Git2 ARF GTPase-activating protein GIT2 in Rattus norvegicus

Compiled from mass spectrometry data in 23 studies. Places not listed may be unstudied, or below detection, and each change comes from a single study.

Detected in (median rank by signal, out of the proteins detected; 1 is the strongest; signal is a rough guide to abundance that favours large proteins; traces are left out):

- thymus [rank 990 of 3800 (1 study)]
- cultured neuronal cells [rank 1400 of 6300 (1 study)]
- NR8383 cells [rank 2200 of 6000 (1 study)]
- lung [rank 2500 of 7600 (2 studies, 2200 to 2800)]
- heart [rank 2800 of 6400 (3 studies, 1700 to 2900)]
- kidney [rank 3200 of 7600 (2 studies, 3100 to 3200)]
- cerebellum molecular layer [rank 2600 of 5100 (1 study)]
- spermatocytes [rank 2500 of 4300 (1 study)]
- right atrium [rank 3100 of 5700 (1 study)]
- INS-1E cells [rank 4100 of 10000 (1 study)]
- Sertoli cells [rank 2700 of 4400 (1 study)]
- bone marrow mesenchymal stromal cells [rank 3500 of 7300 (1 study)]
- right ventricle [rank 3100 of 5300 (1 study)]
- left ventricle [rank 3300 of 5400 (1 study)]
- cardiomyocytes [rank 3400 of 5500 (1 study)]
- left atrium [rank 3800 of 5600 (1 study)]
- glomerulus [rank 4000 of 6200 (1 study)]
- neurointermediate lobe of pituitary [rank 4600 of 7400 (2 studies, 4500 to 4600)]
- primitive heart tube [rank 4600 of 7100 (1 study)]

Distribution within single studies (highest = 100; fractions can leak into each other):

- fractions of INS-1E cells: cytoplasm 100, nucleus 59, whole 37, membranes 17

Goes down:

- angiotumoroids of primary rat breast tumor cells co-cultured with adipose-derived microvascular fragments in low-attachment culture vs spheroids of primary rat breast tumor cells grown in low-attachment culture | angiotumoroid (tumor cells plus microvascular fragments) vs tumor cell spheroid | 1.8× (n=4)
- spinal cord of adult Sprague-Dawley rats | cryoapplication spinal cord injury site vs intact (15 h) | 1.6× (n=2)

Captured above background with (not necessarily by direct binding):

- anti-PAK1 or control IgG immunoprecipitates from primary rat oligodendrocyte cultures | PAK1 immunoprecipitation vs control IgG immunoprecipitation | quantified only in PAK1 IP (n=5)

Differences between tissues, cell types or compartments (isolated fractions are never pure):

- Rattus norvegicus INS-1E cells | cytoplasm vs total lysate | 2.1× higher (n=3)
- Rattus norvegicus INS-1E cells | membrane fraction vs total lysate | 2.6× lower (n=3)
- Rattus norvegicus INS-1E cells | nucleus vs total lysate | 1.5× higher (n=3)

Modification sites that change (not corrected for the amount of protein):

- S418 phosphorylation (Q66H91): differentiated rat L6 myotubes | aripiprazole vs untreated | 2.5× higher (n=4)
- S482 phosphorylation (Q66H91): differentiated rat L6 myotubes | aripiprazole vs untreated | 3.9× higher (n=4)
- S510 phosphorylation (Q66H91): differentiated rat L6 myotubes | DNP vs untreated | 1.5× lower (n=4)
- S510 phosphorylation (Q66H91): differentiated rat L6 myotubes | aripiprazole vs untreated | 3.2× higher (n=4)
- S510 phosphorylation (Q66H91): differentiated rat L6 myotubes | hyperosmotic stress vs untreated | 5.8× lower (n=3)
- S514 phosphorylation (Q66H91): differentiated rat L6 myotubes | aripiprazole vs untreated | 2.5× higher (n=4)
- S514 phosphorylation (Q66H91): differentiated rat L6 myotubes | hyperosmotic stress vs untreated | 5.6× lower (n=3)